## DUF4149 domain-containing protein (CELE_F21F3.6), Caenorhabditis elegans [P91269]

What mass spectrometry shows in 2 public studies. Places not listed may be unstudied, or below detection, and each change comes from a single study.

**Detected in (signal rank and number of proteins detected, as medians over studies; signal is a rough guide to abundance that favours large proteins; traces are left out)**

* young adult — #3500 of 5400 (1 study)

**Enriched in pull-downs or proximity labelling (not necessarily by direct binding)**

* streptavidin pull-downs of biotinylated proteins from whole L4/young adult Caenorhabditis elegans MP3 strain; SUTU-7::TurboID pull-down vs SEC-61.B TurboID control: quantified only in SUTU-7 bait (n=3)
* streptavidin pull-downs of biotinylated proteins from whole L4/young adult Caenorhabditis elegans MP3 strain; SUTU-7::TurboID pull-down in maco-1 mutant vs SEC-61.B TurboID control: quantified only in SUTU-7 in maco-1 mutant (n=3)